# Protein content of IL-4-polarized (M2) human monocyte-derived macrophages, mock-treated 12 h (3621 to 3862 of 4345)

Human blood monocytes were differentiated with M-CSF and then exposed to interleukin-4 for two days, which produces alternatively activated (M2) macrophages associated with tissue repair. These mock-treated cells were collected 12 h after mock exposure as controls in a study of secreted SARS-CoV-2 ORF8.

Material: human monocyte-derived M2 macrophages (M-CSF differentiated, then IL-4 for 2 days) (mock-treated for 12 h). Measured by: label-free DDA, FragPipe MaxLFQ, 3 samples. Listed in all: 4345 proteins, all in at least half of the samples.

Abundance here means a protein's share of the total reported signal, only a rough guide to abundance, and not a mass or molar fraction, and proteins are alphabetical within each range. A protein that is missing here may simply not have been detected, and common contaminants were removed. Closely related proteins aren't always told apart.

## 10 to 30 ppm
ATP-binding cassette sub-family B member 10, mitochondrial (ABCB10); ATP-binding cassette sub-family C member 5 (ABCC5); Alpha/beta hydrolase domain-containing protein 17B (ABHD17B); A-kinase anchor protein 8-like (AKAP8L); Ankyrin repeat domain-containing protein 13A (ANKRD13A); Acyloxyacyl hydrolase (AOAH); AP-5 complex subunit zeta-1 (AP5Z1); Rho GTPase-activating protein 31 (ARHGAP31); AT-rich interactive domain-containing protein 1A (ARID1A); ADP-ribosylation factor-like protein 2 (ARL2); ADP-ribosylation factor-like protein 3 (ARL3); ADP-ribosylation factor-like protein 6-interacting protein 6 (ARL6IP6); Armadillo repeat-containing protein 8 (ARMC8); Activating signal cointegrator 1 complex subunit 3 (ASCC3); Probable bifunctional dTTP/UTP pyrophosphatase/methyltransferase protein (ASMTL); Tether containing UBX domain for GLUT4 (ASPSCR1); Isoaspartyl peptidase/L-asparaginase (ASRGL1); Cysteine protease ATG4C (ATG4C).
Phospholipid-transporting ATPase IG (ATP11C); Copper-transporting ATPase 1 (ATP7A); Ataxin-2 (ATXN2); Tyrosine-protein kinase BAZ1B (BAZ1B); Bcl-2-like protein 1 (BCL2L1); Biogenesis of lysosome-related organelles complex 1 subunit 1 (BLOC1S1); Ribosome biogenesis protein BMS1 homolog (BMS1); Bromodomain-containing protein 4 (BRD4); eIF5-mimic protein 1 (BZW2); Phospholipid transfer protein C2CD2L (C2CD2L); Coiled-coil domain-containing protein 50 (CCDC50); Cell cycle progression protein 1 (CCPG1); B-cell receptor CD22 (CD22); Cyclin-dependent kinase 9 (CDK9); Cilia- and flagella-associated protein 20 (CFAP20); Chromodomain-helicase-DNA-binding protein 1-like (CHD1L); H(+)/Cl(-) exchange transporter 3 (CLCN3); CCR4-NOT transcription complex subunit 9 (CNOT9).
Conserved oligomeric Golgi complex subunit 1 (COG1); Conserved oligomeric Golgi complex subunit 4 (COG4); Conserved oligomeric Golgi complex subunit 6 (COG6); Collagen alpha-1(VI) chain (COL6A1); Carboxypeptidase D (CPD); Cytoplasmic polyadenylation element-binding protein 4 (CPEB4); Copine-2 (CPNE2); Very large A-kinase anchor protein (CRYBG3); Granulocyte-macrophage colony-stimulating factor receptor subunit alpha (CSF2RA); RNA polymerase-associated protein CTR9 homolog (CTR9); Cullin-4B (CUL4B); Uncharacterized protein CXorf38 (CXorf38); DDB1- and CUL4-associated factor 11 (DCAF11); DCN1-like protein 3 (DCUN1D3); ATP-dependent RNA helicase DDX54 (DDX54); ATP-dependent DNA/RNA helicase DHX36 (DHX36); Divergent protein kinase domain 2A (DIPK2A); Disks large-associated protein 4 (DLGAP4).
DnaJ homolog subfamily C member 25 (DNAJC25); DnaJ homolog subfamily C member 9 (DNAJC9); Zinc finger protein ubi-d4 (DPF2); Protein C-mannosyl-transferase DPY19L1 (DPY19L1); Dysbindin (DTNBP1); Enhancer of mRNA-decapping protein 3 (EDC3); ER degradation-enhancing alpha-mannosidase-like protein 3 (EDEM3); Eukaryotic translation initiation factor 4E type 2 (EIF4E2); Ribosomal RNA small subunit methyltransferase NEP1 (EMG1); Endonuclease domain-containing 1 protein (ENDOD1); Exosome complex component MTR3 (EXOSC6); L-fucose kinase (FCSK); FYVE, RhoGEF and PH domain-containing protein 3 (FGD3); FH1/FH2 domain-containing protein 1 (FHOD1); Fascin (FSCN1); Glutamyl-tRNA(Gln) amidotransferase subunit B, mitochondrial (GATB); GRIP and coiled-coil domain-containing protein 2 (GCC2); Ganglioside-induced differentiation-associated protein 1 (GDAP1).
GTPase IMAP family member 4 (GIMAP4); Protein GOLM2 (GOLM2); General transcription factor IIF subunit 2 (GTF2F2); General transcription factor 3C polypeptide 5 (GTF3C5); Histidine--tRNA ligase, mitochondrial (HARS2); Histone acetyltransferase type B catalytic subunit (HAT1); HCLS1-associated protein X-1 (HAX1); 5'-deoxynucleotidase HDDC2 (HDDC2); HEAT repeat-containing protein 3 (HEATR3); E3 ubiquitin-protein ligase HECTD1 (HECTD1); Probable E3 ubiquitin-protein ligase HERC4 (HERC4); Heparan-alpha-glucosaminide N-acetyltransferase (HGSNAT); Homer protein homolog 3 (HOMER3); Alpha-L-iduronidase (IDUA); IGF-like family receptor 1 (IGFLR1); Integrator complex subunit 3 (INTS3); Intersectin-1 (ITSN1); KxDL motif-containing protein 1 (KXD1).
Purine nucleoside phosphorylase LACC1 (LACC1); La-related protein 4 (LARP4); La-related protein 7 (LARP7); U6 snRNA-associated Sm-like protein LSm6 (LSM6); LYR motif-containing protein 4 (LYRM4); Protein MAK16 homolog (MAK16); Mitogen-activated protein kinase kinase kinase kinase 4 (MAP4K4); Mitogen-activated protein kinase 9 (MAPK9); MAP/microtubule affinity-regulating kinase 3 (MARK3); Muscleblind-like protein 1 (MBNL1); Enoyl-[acyl-carrier-protein] reductase, mitochondrial (MECR); Calcium uptake protein 1, mitochondrial (MICU1); Ubiquitin carboxyl-terminal hydrolase MINDY-1 (MINDY1); GATOR2 complex protein MIOS (MIOS); MMS19 nucleotide excision repair protein homolog (MMS19); Protein MON2 homolog (MON2); MORC family CW-type zinc finger protein 3 (MORC3); Motile sperm domain-containing protein 1 (MOSPD1).
Large ribosomal subunit protein uL16m (MRPL16); Large ribosomal subunit protein uL29m (MRPL47); Large ribosomal subunit protein bL9m (MRPL9); Small ribosomal subunit protein uS11m (MRPS11); Small ribosomal subunit protein uS14m (MRPS14); Monofunctional C1-tetrahydrofolate synthase, mitochondrial (MTHFD1L); Myotubularin (MTM1); Phosphatidylinositol-3-phosphate phosphatase MTMR1 (MTMR1); Myotubularin-related protein 10 (MTMR10); Poly(A) RNA polymerase, mitochondrial (MTPAP); Mitochondrial transcription rescue factor 1 (MTRES1); Interferon-induced GTP-binding protein Mx2 (MX2); Glutamine-dependent NAD(+) synthetase (NADSYN1); Asparaginyl-tRNA synthetase (NARS2); Nuclear cap-binding protein subunit 2 (NCBP2); Nuclear receptor coactivator 5 (NCOA5); NADH dehydrogenase [ubiquinone] 1 alpha subcomplex assembly factor 4 (NDUFAF4); MKI67 FHA domain-interacting nucleolar phosphoprotein (NIFK).
Ribosome biogenesis protein NOP53 (NOP53); Neurogenic locus notch homolog protein 2 (NOTCH2); Nucleoplasmin-3 (NPM3); NudC domain-containing protein 2 (NUDCD2); Oxidized purine nucleoside triphosphate hydrolase (NUDT1); Nucleoporin NUP188 (NUP188); Nuclear pore complex protein Nup50 (NUP50); OTU domain-containing protein 4 (OTUD4); Esterase OVCA2 (OVCA2); RNA polymerase II-associated factor 1 homolog (PAF1); Poly(A) polymerase alpha (PAPOLA); Protein polybromo-1 (PBRM1); cGMP-inhibited 3',5'-cyclic phosphodiesterase 3B (PDE3B); Protein pelota homolog (PELO); Proline-, glutamic acid- and leucine-rich protein 1 (PELP1); Phosphatase and actin regulator 4 (PHACTR4); Phosphorylase b kinase regulatory subunit beta (PHKB); GPI ethanolamine phosphate transferase 2, catalytic subunit (PIGG).
GPI-anchor transamidase component PIGU (PIGU); Phosphatidylinositol 4,5-bisphosphate 3-kinase catalytic subunit gamma isoform (PIK3CG); GDP-fucose protein O-fucosyltransferase 2 (POFUT2); DNA-directed RNA polymerase II subunit RPB3 (POLR2C); E3 ubiquitin-protein ligase PPP1R11 (PPP1R11); Serine/threonine-protein phosphatase 2B catalytic subunit beta isoform (PPP3CB); Serine/threonine-protein phosphatase 4 regulatory subunit 1 (PPP4R1); Phosphoribosyl pyrophosphate synthase-associated protein 1 (PRPSAP1); Protein PRRC2A (PRRC2A); PH and SEC7 domain-containing protein 4 (PSD4); Pseudouridine-5'-phosphatase (PUDP); Queuine tRNA-ribosyltransferase accessory subunit 2 (QTRT2); Ran-binding protein 10 (RANBP10); RNA-binding protein 27 (RBM27); Regulator of chromosome condensation (RCC1); Oligoribonuclease, mitochondrial (REXO2); Inactive rhomboid protein 2 (RHBDF2); 2-5A-dependent ribonuclease (RNASEL).
Ribosomal protein uL30-like (RPL7L1); RRP15-like protein (RRP15); Ribosomal RNA-processing protein 8 (RRP8); RNA polymerase-associated protein RTF1 homolog (RTF1); RUS family member 1 (RUSF1); SAP30-binding protein (SAP30BP); Splicing factor, arginine/serine-rich 19 (SCAF1); Secernin-1 (SCRN1); SCY1-like protein 2 (SCYL2); Protein SDA1 homolog (SDAD1); Succinate dehydrogenase [ubiquinone] cytochrome b small subunit, mitochondrial (SDHD); Protein transport protein Sec24A (SEC24A); Serine/threonine-protein kinase Sgk3 (SGK3); SHC-transforming protein 1 (SHC1); Leucine-rich repeat protein SHOC-2 (SHOC2); Signal-induced proliferation-associated protein 1 (SIPA1); SLAIN motif-containing protein 2 (SLAIN2); Neutral amino acid transporter A (SLC1A4).
Proton-coupled zinc antiporter SLC30A9, mitochondrial (SLC30A9); Solute carrier family 35 member E3 (SLC35E3); Solute carrier family 38 member 10 (SLC38A10); Neutral amino acid transporter 9 (SLC38A9); Multidrug and toxin extrusion protein 1 (SLC47A1); Sodium bicarbonate cotransporter 3 (SLC4A7); Solute carrier family 66 member 2 (SLC66A2); Stromal membrane-associated protein 2 (SMAP2); Structural maintenance of chromosomes flexible hinge domain-containing protein 1 (SMCHD1); Guanine nucleotide exchange protein SMCR8 (SMCR8); Survival motor neuron protein (SMN1); Sorting nexin-17 (SNX17); Spermatogenesis-associated protein 20 (SPATA20); SPATS2-like protein (SPATS2L); Cytospin-A (SPECC1L); Osteopontin (SPP1); Sepiapterin reductase (SPR); SLIT-ROBO Rho GTPase-activating protein 2 (SRGAP2).
SRSF protein kinase 1 (SRPK1); RNA polymerase II subunit A C-terminal domain phosphatase SSU72 (SSU72); CMP-N-acetylneuraminate-beta-galactosamide-alpha-2,3-sialyltransferase 1 (ST3GAL1); Serine/threonine-protein kinase 38 (STK38); Spermatid perinuclear RNA-binding protein (STRBP); Syntaxin-6 (STX6); Supervillin (SVIL); TGF-beta-activated kinase 1 and MAP3K7-binding protein 1 (TAB1); Transport and Golgi organization protein 2 homolog (TANGO2); Tubulin-specific chaperone D (TBCD); Transducin beta-like protein 3 (TBL3); Telomerase protein component 1 (TEP1); THO complex subunit 3 (THOC3); Thymocyte nuclear protein 1 (THYN1); Mitochondrial import inner membrane translocase subunit Tim21 (TIMM21); Metalloproteinase inhibitor 2 (TIMP2); Metalloproteinase inhibitor 3 (TIMP3); Toll-like receptor 2 (TLR2).
Protein TMED8 (TMED8); Trimethyllysine dioxygenase, mitochondrial (TMLHE); TRAF2 and NCK-interacting protein kinase (TNIK); TP53-binding protein 1 (TP53BP1); Tumor necrosis factor receptor type 1-associated DEATH domain protein (TRADD); Trafficking protein particle complex subunit 6B (TRAPPC6B); E3 ubiquitin-protein ligase TRIM22 (TRIM22); Thyroid receptor-interacting protein 11 (TRIP11); tRNA (guanine(27)-N(2))-dimethyltransferase (TRMT1L); tRNA (uracil-5-)-methyltransferase homolog A (TRMT2A); Gamma-tubulin complex component 2 (TUBGCP2); Non-receptor tyrosine-protein kinase TYK2 (TYK2); Ubiquitin-conjugating enzyme E2 variant 3 (UEVLD); Ubiquinol-cytochrome c reductase complex assembly factor 1 (UQCC1); Upstream stimulatory factor 2 (USF2); Ubiquitin carboxyl-terminal hydrolase 30 (USP30); Ubiquitin carboxyl-terminal hydrolase 4 (USP4); Vesicle-associated membrane protein 4 (VAMP4).
Deubiquitinating protein VCPIP1 (VCPIP1); Ribosome biogenesis protein WDR12 (WDR12); Methylosome protein WDR77 (WDR77); DNA repair protein XRCC4 (XRCC4); Zinc finger CCCH domain-containing protein 11A (ZC3H11A); Zinc finger CCCH domain-containing protein 13 (ZC3H13); Zinc finger protein 384 (ZNF384); Zinc finger protein ZPR1 (ZPR1).